Title: Zea mays LOC100383193 (Protein plastid transcriptionally active 16 chloroplastic) [C0PE12]

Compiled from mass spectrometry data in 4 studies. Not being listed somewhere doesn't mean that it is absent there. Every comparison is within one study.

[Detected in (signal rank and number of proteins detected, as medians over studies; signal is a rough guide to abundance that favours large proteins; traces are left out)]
leaf  no. 320 of 1500 (3 studies, 280 to 760)

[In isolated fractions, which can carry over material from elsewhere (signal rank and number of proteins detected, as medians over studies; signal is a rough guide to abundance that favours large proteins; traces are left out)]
leaf, depleted of abundant proteins  no. 74 of 2100 (1 study)

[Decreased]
leaves of popcorn maize seedlings of the osmotic-tolerant inbred line 1824-2; PEG osmotic stress vs control in tolerant line: 2.9-fold (n=3)
leaves of popcorn maize seedlings of the osmotic-sensitive inbred line 1877-3; PEG osmotic stress vs control in sensitive line: 13-fold (n=3)